Ddb1 – DNA damage-binding protein 1 in Rattus norvegicus [Q9ESW0]

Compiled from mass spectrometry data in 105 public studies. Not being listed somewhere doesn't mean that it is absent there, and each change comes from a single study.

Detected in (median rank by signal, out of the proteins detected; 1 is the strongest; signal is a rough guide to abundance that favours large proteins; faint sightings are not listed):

- heart primordium [#140 of 7200 (1 study)]
- astrocytes [#130 of 3700 (1 study)]
- primitive heart tube [#200 of 7100 (1 study)]
- INS-1 832/13 cells [#140 of 3200 (1 study)]
- oligodendrocyte precursor cells [#170 of 3400 (1 study)]
- thymus [#200 of 3800 (1 study)]
- neurointermediate lobe of pituitary [#300 of 7400 (2 studies, 230 to 360)]
- RCS cells [#210 of 3400 (1 study)]
- R28 cells [#240 of 4200 (1 study)]
- medial prefrontal cortex [#310 of 4500 (1 study)]
- lateral septum [#380 of 3800 (1 study)]
- cardiomyocyte-neuron co-culture [#330 of 2500 (1 study)]
- left atrium [#500 of 5600 (1 study)]
- nucleus accumbens [#520 of 5900 (2 studies, 440 to 600)]
- right atrium [#510 of 5700 (1 study)]
- right ventricle [#530 of 5300 (1 study)]
- cerebrospinal fluid [#230 of 990 (1 study)]
- prostate [#460 of 3900 (1 study)]
- INS-1E cells [#610 of 6300 (2 studies, 340 to 880)]
- PC12 cells [#490 of 3600 (3 studies, 260 to 670)]
- C6 cells [#320 of 1300 (1 study)]
- left ventricle [#650 of 5400 (1 study)]
- ovary [#460 of 2400 (1 study)]
- cardiomyocytes [#560 of 3500 (4 studies, 320 to 1200)]
- cardiac fibroblasts [#500 of 2800 (1 study)]
- NR8383 macrophages [#350 of 1300 (1 study)]
- medial amygdala [#650 of 4500 (1 study)]
- testis [#560 of 3000 (4 studies, 410 to 660)]
- trigeminal ganglion [#720 of 4800 (1 study)]
- hippocampus [#670 of 4200 (10 studies, middle half 440 to 1200)]
- skeletal muscle [#590 of 2600 (2 studies, 530 to 650)]
- NR8383 cells [#710 of 3700 (2 studies, 360 to 1100)]
- INS-1 cells [#840 of 5000 (1 study)]
- heart left ventricle [#690 of 3300 (4 studies, 240 to 1100)]
- retina [#320 of 690 (1 study)]
- visual cortex [#540 of 1900 (1 study)]
- cultured neuronal cells [#1000 of 6300 (1 study)]
- neocortex [#740 of 3300 (1 study)]
- lung [#940 of 5100 (3 studies, 730 to 1200)]
- frontal cortex [#1000 of 5800 (2 studies, 280 to 1800)]
- spinal cord [#1100 of 5500 (4 studies, 1000 to 2500)]
- cochlea [#660 of 2000 (1 study)]
- spleen [#760 of 2600 (1 study)]
- bronchoalveolar lavage fluid [#500 of 1100 (1 study)]
- skin [#430 of 780 (1 study)]
- cortical neurons [#910 of 3300 (2 studies, 660 to 1200)]
- liver [#910 of 3300 (13 studies, middle half 710 to 1000)]
- brain [#860 of 2800 (7 studies, 590 to 1600)]
- heart ventricle [#760 of 2100 (1 study)]
- bone marrow mesenchymal stromal cells [#1400 of 7300 (1 study)]
- submandibular gland [#1200 of 4700 (1 study)]
- cerebellum molecular layer [#1200 of 5100 (1 study)]
- kidney [#1100 of 4000 (6 studies, 940 to 1400)]
- muscle [#690 of 1400 (1 study)]
- heart [#860 of 2100 (11 studies, middle half 640 to 1100)]
- cerebellar white matter [#1300 of 4900 (1 study)]
- cerebral cortex [#1200 of 3900 (1 study)]
- glomerulus [#1700 of 6200 (1 study)]
- plantaris muscle [#750 of 1100 (1 study)]
- kidney tubules [#1800 of 5900 (1 study)]
- spinal dorsal horn [#1000 of 1700 (1 study)]
- atrial cardiomyocytes [#1800 of 4400 (1 study)]
- colon [#1200 of 1800 (1 study)]
- spermatids [#1900 of 4200 (1 study)]
- Sertoli cells [#2000 of 4400 (1 study)]
- spermatocytes [#2100 of 4300 (1 study)]

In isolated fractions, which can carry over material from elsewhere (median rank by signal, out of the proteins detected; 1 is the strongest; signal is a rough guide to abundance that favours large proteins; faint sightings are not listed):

- PC12 cells, culture medium [#170 of 1900 (1 study)]
- frontal cortex, synaptosomes [#430 of 6700 (1 study)]
- cultured neuronal cells, culture medium [#330 of 2900 (1 study)]
- prefrontal cortex, non-synaptic mitochondria [#200 of 960 (1 study)]
- INS-1E cells, cytoplasm [#540 of 6800 (1 study)]
- prefrontal cortex, cytosol [#240 of 1200 (2 studies)]
- prefrontal cortex, synaptosol [#240 of 850 (1 study)]
- right ventricle, mitochondria [#510 of 2500 (1 study)]
- L6 myoblasts, membranes [#980 of 6200 (1 study)]
- liver, microsomes [#1000 of 5400 (1 study)]
- INS-1E cells, nucleus [#1600 of 9300 (1 study)]
- hippocampus, synaptoneurosomes [#1100 of 3800 (1 study)]
- INS-1E cells, membranes [#2100 of 9300 (1 study)]

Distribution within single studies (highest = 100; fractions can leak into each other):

- testis 100, skeletal muscle 66, brain 61, liver 46, down to heart 32
- testis 100, skeletal muscle 67, kidney 50, lung 43
- fractions of INS-1E cells: cytoplasm 100, whole 43, nucleus 24, membranes 13

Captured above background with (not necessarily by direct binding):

- RFP-Trap pull-downs from neonatal rat ventricular myocytes; PDE3A1-mCherry pull-down vs mCherry alone: 3.3x (n=3)
- RFP-Trap pull-downs from neonatal rat ventricular myocytes; PDE3A2-mCherry pull-down vs mCherry alone: 2.9x (n=3)

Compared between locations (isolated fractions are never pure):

- femoral bone tissue of rats; defect callus with scaffold vs contralateral bone, diabetic rats, 21 days: 1.6x lower (n=4)
- Rattus norvegicus INS-1E cells; cytoplasm vs total lysate: 1.7x higher (n=3)
- Rattus norvegicus INS-1E cells; membrane fraction vs total lysate: 4x lower (n=3)
- Rattus norvegicus INS-1E cells; nucleus vs total lysate: 1.8x lower (n=3)
- Rattus norvegicus; skeletal muscle vs heart: 2.4x higher (n=8, technical repeats)
- Rattus norvegicus; testis vs liver, both fresh frozen: 1.8x higher (n=4)
- Rattus norvegicus; testis vs kidney: 2.1x higher (n=4)